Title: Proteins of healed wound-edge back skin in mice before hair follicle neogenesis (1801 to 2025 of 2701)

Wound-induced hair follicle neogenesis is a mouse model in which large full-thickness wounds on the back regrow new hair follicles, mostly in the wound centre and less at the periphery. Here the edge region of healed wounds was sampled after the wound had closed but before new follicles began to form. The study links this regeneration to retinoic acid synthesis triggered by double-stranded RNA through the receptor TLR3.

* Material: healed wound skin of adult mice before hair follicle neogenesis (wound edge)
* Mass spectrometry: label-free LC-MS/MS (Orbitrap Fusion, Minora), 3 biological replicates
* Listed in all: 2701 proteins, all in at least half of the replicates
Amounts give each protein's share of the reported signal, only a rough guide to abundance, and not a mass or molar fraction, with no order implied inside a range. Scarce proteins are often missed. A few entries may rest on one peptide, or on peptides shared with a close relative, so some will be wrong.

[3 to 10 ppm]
{"gene": "2010005H15Rik", "description": "2010005H15Rik protein"}
{"gene": "5730455P16Rik", "description": "RIKEN cDNA 5730455P16 gene"}
{"gene": "Abcf2", "description": "ATP-binding cassette sub-family F member 2"}
{"gene": "Ablim1", "description": "Actin-binding LIM protein 1"}
{"gene": "Acp3", "description": "Prostatic acid phosphatase"}
{"gene": "Actr10", "description": "Actin-related protein 10"}
{"gene": "Actr1b", "description": "Beta-centractin"}
{"gene": "Adh1", "description": "Alcohol dehydrogenase 1"}
{"gene": "Adprh", "description": "ADP-ribosylhydrolase ARH1"}
{"gene": "Adrm1b", "description": "Proteasomal ubiquitin receptor ADRM1"}
{"gene": "Adss2", "description": "Adenylosuccinate synthetase isozyme 2"}
{"gene": "Aip", "description": "AH receptor-interacting protein"}
{"gene": "Aldh3a1", "description": "Aldehyde dehydrogenase, dimeric NADP-preferring"}
{"gene": "Angptl2", "description": "Angiopoietin-related protein 2"}
{"gene": "Ap1g1", "description": "AP-1 complex subunit gamma-1"}
{"gene": "Ap1s1", "description": "AP complex subunit sigma"}
{"gene": "Apbb1ip", "description": "Amyloid beta A4 precursor protein-binding family B member 1-interacting protein"}
{"gene": "Apmap", "description": "Adipocyte plasma membrane-associated protein"}
{"gene": "Arhgef7", "description": "Rho guanine nucleotide exchange factor 7"}
{"gene": "Arpin", "description": "Arpin"}
{"gene": "Atp13a1", "description": "Endoplasmic reticulum transmembrane helix translocase"}
{"gene": "Atp5mg", "description": "ATP synthase F(0) complex subunit g, mitochondrial"}
{"gene": "Atp6v0c", "description": "V-type proton ATPase 16 kDa proteolipid subunit c"}
{"gene": "Bag6", "description": "Large proline-rich protein BAG6"}
{"gene": "C1ra", "description": "Complement C1r-A subcomponent"}
{"gene": "Carhsp1", "description": "Calcium-regulated heat stable protein 1"}
{"gene": "Cbr2", "description": "Carbonyl reductase [NADPH] 2"}
{"gene": "Ccdc47", "description": "PAT complex subunit CCDC47"}
{"gene": "Cd207", "description": "C-type lectin domain family 4 member K"}
{"gene": "Cdc26", "description": "Anaphase-promoting complex subunit CDC26"}
{"gene": "Cdc5l", "description": "Cell division cycle 5-like protein"}
{"gene": "Cisd2", "description": "CDGSH iron-sulfur domain-containing protein 2"}
{"gene": "Clic3", "description": "Chloride intracellular channel protein 3"}
{"gene": "Clpx", "description": "ATP-dependent clpX-like chaperone, mitochondrial"}
{"gene": "Col17a1", "description": "Collagen alpha-1(XVII) chain"}
{"gene": "Col5a3", "description": "Collagen type V alpha 3 chain"}
{"gene": "Copg2", "description": "Coatomer subunit gamma-2"}
{"gene": "Cops6", "description": "COP9 signalosome complex subunit 6"}
{"gene": "Cops8", "description": "COP9 signalosome complex subunit 8"}
{"gene": "Csnk2a2", "description": "Casein kinase II subunit alpha'"}
{"gene": "Ctps2", "description": "CTP synthase 2"}
{"gene": "Cybc1", "description": "Cytochrome b-245 chaperone 1"}
{"gene": "Czib", "description": "CXXC motif containing zinc binding protein"}
{"gene": "Dag1", "description": "Dystroglycan 1"}
{"gene": "Dera", "description": "Deoxyribose-phosphate aldolase"}
{"gene": "Dhrs4", "description": "Dehydrogenase/reductase SDR family member 4"}
{"gene": "Dnaja1", "description": "DnaJ homolog subfamily A member 1"}
{"gene": "Drg1", "description": "Developmentally-regulated GTP-binding protein 1"}
{"gene": "Dusp23", "description": "Dual specificity protein phosphatase 23"}
{"gene": "Dynlt1", "description": "Dynein light chain Tctex-type 1"}
{"gene": "Eci2", "description": "Enoyl-CoA delta isomerase 2"}
{"gene": "Eif4a2", "description": "Eukaryotic initiation factor 4A-II"}
{"gene": "Eif6", "description": "Eukaryotic translation initiation factor 6"}
{"gene": "Eln", "description": "Elastin"}
{"gene": "Enah", "description": "Protein enabled homolog"}
{"gene": "Entpd2", "description": "Ectonucleoside triphosphate diphosphohydrolase 2"}
{"gene": "Epdr1", "description": "Mammalian ependymin-related protein 1"}
{"gene": "Eps15", "description": "Epidermal growth factor receptor substrate 15"}
{"gene": "Erap1", "description": "Endoplasmic reticulum aminopeptidase 1"}
{"gene": "Ethe1", "description": "Persulfide dioxygenase ETHE1, mitochondrial"}
{"gene": "Exoc8", "description": "Exocyst complex component 8"}
{"gene": "Fam98b", "description": "Protein FAM98B"}
{"gene": "Fbxo10", "description": "F-box only protein 10"}
{"gene": "Fen1", "description": "Flap endonuclease 1"}
{"gene": "Fetub", "description": "Fetuin-B"}
{"gene": "Fkbp8", "description": "Peptidyl-prolyl cis-trans isomerase FKBP8"}
{"gene": "Fmod", "description": "Fibromodulin"}
{"gene": "G3bp2", "description": "Ras GTPase-activating protein-binding protein 2"}
{"gene": "Gatd1", "description": "Glutamine amidotransferase-like class 1 domain-containing protein 1"}
{"gene": "Gfpt1", "description": "Glutamine--fructose-6-phosphate aminotransferase [isomerizing] 1"}
{"gene": "Glrx5", "description": "Glutaredoxin-related protein 5, mitochondrial"}
{"gene": "Gm5416", "description": "Predicted gene 5416"}
{"gene": "Gmppa", "description": "Mannose-1-phosphate guanylyltransferase regulatory subunit alpha"}
{"gene": "Gnai3", "description": "Guanine nucleotide-binding protein G(i) subunit alpha-3"}
{"gene": "Golgb1", "description": "Golgi autoantigen, golgin subfamily b, macrogolgin 1"}
{"gene": "Gpc1", "description": "Glypican-1"}
{"gene": "Gpc6", "description": "Glypican-6"}
{"gene": "Gpx4", "description": "Glutathione peroxidase"}
{"gene": "Gsdmd", "description": "Gasdermin-D"}
{"gene": "Hectd1", "description": "E3 ubiquitin-protein ligase HECTD1"}
{"gene": "Hsph1", "description": "Heat shock protein 105 kDa"}
{"gene": "Ifi30", "description": "Gamma-interferon-inducible lysosomal thiol reductase"}
{"gene": "Ifi47", "description": "GTP-binding protein"}
{"gene": "Ifit1", "description": "Antiviral innate immune response effector IFIT1"}
{"gene": "Ighv7-1", "description": "Immunoglobulin heavy variable 7-1"}
{"gene": "Igkv3-7", "description": "Immunoglobulin kappa variable 3-7"}
{"gene": "Igkv5-39", "description": "Immunoglobulin kappa variable 5-39"}
{"gene": "Il1f9", "description": "Interleukin 1 family, member 9"}
{"gene": "Il1rap", "description": "Interleukin-1 receptor accessory protein"}
{"gene": "Il36b", "description": "Interleukin-36 beta"}
{"gene": "Itpr3", "description": "Inositol 1,4,5-trisphosphate-gated calcium channel ITPR3"}
{"gene": "Krt33b", "description": "Keratin, type I cuticular Ha3-II"}
{"gene": "Krt34", "description": "Keratin, type I cuticular Ha4"}
{"gene": "Krt75", "description": "Keratin, type II cytoskeletal 75"}
{"gene": "Lamtor2", "description": "Ragulator complex protein LAMTOR2"}
{"gene": "Lamtor3", "description": "Ragulator complex protein LAMTOR3"}
{"gene": "Lca5", "description": "Lebercilin"}
{"gene": "Lpcat3", "description": "Lysophospholipid acyltransferase 5"}
{"gene": "Lsm8", "description": "U6 snRNA-associated Sm-like protein LSm8"}
{"gene": "Luc7l2", "description": "Putative RNA-binding protein Luc7-like 2"}
{"gene": "Luzp2", "description": "Leucine zipper protein 2"}
{"gene": "Lypla1", "description": "Acyl-protein thioesterase 1"}
{"gene": "Mapkapk2", "description": "MAP kinase-activated protein kinase 2"}
{"gene": "Mbp", "description": "Myelin basic protein"}
{"gene": "Mcm4", "description": "DNA replication licensing factor MCM4"}
{"gene": "Mcm7", "description": "DNA replication licensing factor MCM7"}
{"gene": "Metap1", "description": "Methionine aminopeptidase 1"}
{"gene": "Mia3", "description": "Transport and Golgi organization protein 1 homolog"}
{"gene": "Mmp2", "description": "72 kDa type IV collagenase"}
{"gene": "Mpdu1", "description": "Mannose-P-dolichol utilization defect 1"}
{"gene": "Mrpl12", "description": "Large ribosomal subunit protein bL12m"}
{"gene": "Mtch2", "description": "Mitochondrial carrier homolog 2"}
{"gene": "Mydgf", "description": "Myeloid-derived growth factor"}
{"gene": "Naaa", "description": "N-acylethanolamine-hydrolyzing acid amidase"}
{"gene": "Napg", "description": "Gamma-soluble NSF attachment protein"}
{"gene": "Ncbp1", "description": "Nuclear cap-binding protein subunit 1"}
{"gene": "Ndufa7", "description": "NADH dehydrogenase [ubiquinone] 1 alpha subcomplex subunit 7"}
{"gene": "Nek7", "description": "Serine/threonine-protein kinase Nek7"}
{"gene": "Nes", "description": "Nestin"}
{"gene": "Nfib", "description": "Nuclear factor 1 B-type"}
{"gene": "Nhp2", "description": "H/ACA ribonucleoprotein complex subunit 2"}
{"gene": "Nipsnap2", "description": "Protein NipSnap homolog 2"}
{"gene": "Nploc4", "description": "Nuclear protein localization protein 4 homolog"}
{"gene": "Nt5c3a", "description": "Cytosolic 5'-nucleotidase 3A"}
{"gene": "Nt5dc2", "description": "5'-nucleotidase domain-containing 2"}
{"gene": "Nup155", "description": "Nuclear pore complex protein Nup155"}
{"gene": "Orm2", "description": "Alpha-1-acid glycoprotein 2"}
{"gene": "Pabpc4", "description": "Polyadenylate-binding protein"}
{"gene": "Pccb", "description": "Propionyl-CoA carboxylase beta chain, mitochondrial"}
{"gene": "Pcnp", "description": "PEST proteolytic signal-containing nuclear protein"}
{"gene": "Pcx", "description": "Pyruvate carboxylase"}
{"gene": "Pdcd10", "description": "Programmed cell death protein 10"}
{"gene": "Pdcd4", "description": "Programmed cell death protein 4"}
{"gene": "Pdlim2", "description": "PDZ and LIM domain protein 2"}
{"gene": "Pdlim7", "description": "PDZ and LIM domain protein 7"}
{"gene": "Pfdn1", "description": "Prefoldin 1"}
{"gene": "Pfn2", "description": "Profilin-2"}
{"gene": "Pgm3", "description": "Phosphoacetylglucosamine mutase"}
{"gene": "Pin1", "description": "Peptidyl-prolyl cis-trans isomerase NIMA-interacting 1"}
{"gene": "Pip4k2b", "description": "Phosphatidylinositol 5-phosphate 4-kinase type-2 beta"}
{"gene": "Plaa", "description": "Phospholipase A-2-activating protein"}
{"gene": "Poglut1", "description": "Protein O-glucosyltransferase 1"}
{"gene": "Ppa2", "description": "Inorganic pyrophosphatase 2, mitochondrial"}
{"gene": "Ppfibp1", "description": "Liprin-beta-1"}
{"gene": "Ppm1a", "description": "Protein phosphatase 1A"}
{"gene": "Ppp1r12a", "description": "Protein phosphatase 1 regulatory subunit 12A"}
{"gene": "Ppp2r2a", "description": "Serine/threonine-protein phosphatase 2A 55 kDa regulatory subunit B alpha isoform"}
{"gene": "Ppp5c", "description": "Serine/threonine-protein phosphatase 5"}
{"gene": "Prkaa1", "description": "5'-AMP-activated protein kinase catalytic subunit alpha-1"}
{"gene": "Prps1l3", "description": "Phosphoribosyl pyrophosphate synthetase 1-like 3"}
{"gene": "Prrc2c", "description": "Protein PRRC2C"}
{"gene": "Psip1", "description": "PC4 and SFRS1-interacting protein"}
{"gene": "Puf60", "description": "Poly(U)-binding-splicing factor PUF60"}
{"gene": "Purb", "description": "Transcriptional regulator protein Pur-beta"}
{"gene": "Qki", "description": "KH domain-containing RNA-binding protein QKI"}
{"gene": "Rab32", "description": "Ras-related protein Rab-32"}
{"gene": "Rab5b", "description": "Ras-related protein Rab-5B"}
{"gene": "Rab8a", "description": "Ras-related protein Rab-8A"}
{"gene": "Rac2", "description": "Ras-related C3 botulinum toxin substrate 2"}
{"gene": "Ralb", "description": "Ras-related protein Ral-B"}
{"gene": "Rap2b", "description": "Ras-related protein Rap-2b"}
{"gene": "Rcc2", "description": "Protein RCC2"}
{"gene": "Rnf225", "description": "RING finger protein 225"}
{"gene": "Rnps1", "description": "RNA-binding protein with serine-rich domain 1"}
{"gene": "Rps29", "description": "Small ribosomal subunit protein uS14"}
{"gene": "RtcA", "description": "RNA 3'-terminal phosphate cyclase"}
{"gene": "Rwdd1", "description": "RWD domain-containing protein 1"}
{"gene": "Sdc1", "description": "Syndecan-1"}
{"gene": "Sdhc", "description": "Succinate dehydrogenase cytochrome b560 subunit, mitochondrial"}
{"gene": "Sec23b", "description": "Protein transport protein Sec23B"}
{"gene": "Selenof", "description": "Selenoprotein F"}
{"gene": "Selenom", "description": "Selenoprotein M"}
{"gene": "Sf3b6", "description": "Splicing factor 3B subunit 6"}
{"gene": "Slc27a4", "description": "Long-chain fatty acid transport protein 4"}
{"gene": "Slc35b2", "description": "Adenosine 3'-phospho 5'-phosphosulfate transporter 1"}
{"gene": "Slc39a7", "description": "Zinc transporter SLC39A7"}
{"gene": "Slc3a2", "description": "Amino acid transporter heavy chain SLC3A2"}
{"gene": "Smc1a", "description": "Structural maintenance of chromosomes protein 1A"}
{"gene": "Smc2", "description": "Structural maintenance of chromosomes protein 2"}
{"gene": "Snf8", "description": "Vacuolar-sorting protein SNF8"}
{"gene": "Snx18", "description": "Sorting nexin"}
{"gene": "Snx27", "description": "Sorting nexin-27"}
{"gene": "Snx4", "description": "Sorting nexin-4"}
{"gene": "Sprr1b", "description": "Cornifin-B"}
{"gene": "Srp19", "description": "Signal recognition particle 19 kDa protein"}
{"gene": "Srp68", "description": "Signal recognition particle subunit SRP68"}
{"gene": "Srpra", "description": "Signal recognition particle receptor subunit alpha"}
{"gene": "Ssbp1", "description": "Single-stranded DNA binding protein 1"}
{"gene": "Stard5", "description": "StAR-related lipid transfer protein 5"}
{"gene": "Stim1", "description": "Stromal interaction molecule 1"}
{"gene": "Stoml2", "description": "Stomatin-like protein 2, mitochondrial"}
{"gene": "Sult2b1", "description": "Sulfotransferase"}
{"gene": "Tacstd2", "description": "Tumor-associated calcium signal transducer 2"}
{"gene": "Tbc1d15", "description": "TBC1 domain family member 15"}
{"gene": "Tbcb", "description": "Tubulin-folding cofactor B"}
{"gene": "Tcerg1", "description": "Transcription elongation regulator 1"}
{"gene": "Tgm1", "description": "Protein-glutamine gamma-glutamyltransferase K"}
{"gene": "Tial1", "description": "Nucleolysin TIAR"}
{"gene": "Timm8a2", "description": "Putative mitochondrial import inner membrane translocase subunit Tim8 A-B"}
{"gene": "Tjp1", "description": "Tight junction protein 1"}
{"gene": "Tmbim6", "description": "Bax inhibitor 1"}
{"gene": "Tmco1", "description": "Calcium load-activated calcium channel"}
{"gene": "Tnnc1", "description": "Troponin C, slow skeletal and cardiac muscles"}
{"gene": "Tns1", "description": "Tensin-1"}
{"gene": "Tollip", "description": "Toll-interacting protein"}
{"gene": "Tpp2", "description": "Tripeptidyl-peptidase 2"}
{"gene": "Tpr", "description": "Nucleoprotein TPR"}
{"gene": "Tra2a", "description": "Transformer-2 protein homolog alpha"}
{"gene": "Tram1", "description": "Translocating chain-associated membrane protein 1"}
{"gene": "Tram2", "description": "Translocating chain-associated membrane protein 2"}
{"gene": "Tubb3", "description": "Tubulin beta-3 chain"}
{"gene": "Txndc12", "description": "Thioredoxin domain-containing protein 12"}
{"gene": "U2surp", "description": "U2 snRNP-associated SURP motif-containing protein"}
{"gene": "Ube2d3", "description": "Ubiquitin-conjugating enzyme E2 D3"}
{"gene": "Ubr4", "description": "E3 ubiquitin-protein ligase UBR4"}
{"gene": "Ubtf", "description": "Nucleolar transcription factor 1"}
{"gene": "Umps", "description": "Uridine 5'-monophosphate synthase"}
{"gene": "Upf1", "description": "Regulator of nonsense transcripts 1"}
{"gene": "Uqcr11", "description": "Cytochrome b-c1 complex subunit 10"}
{"gene": "Use1", "description": "Vesicle transport protein USE1"}
{"gene": "Vbp1", "description": "Prefoldin subunit 3"}
{"gene": "Vmn2r21", "description": "Vomeronasal 2, receptor 21"}
{"gene": "Vwa3a", "description": "von Willebrand factor A domain-containing protein 3A"}
{"gene": "Wls", "description": "Protein wntless homolog"}
{"gene": "Znf207", "description": "BUB3-interacting and GLEBS motif-containing protein ZNF207"}